Inhibitor of Bruton tyrosine kinase (IBTK) in Sus scrofa

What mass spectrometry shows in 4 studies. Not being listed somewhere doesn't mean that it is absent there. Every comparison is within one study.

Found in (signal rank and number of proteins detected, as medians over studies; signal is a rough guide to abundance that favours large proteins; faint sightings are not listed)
pancreas — rank 3100 of 6500 (2 studies, 2900 to 3300)
liver — rank 3200 of 5600 (1 study)
pancreatic ductal organoids — rank 5500 of 8300 (1 study)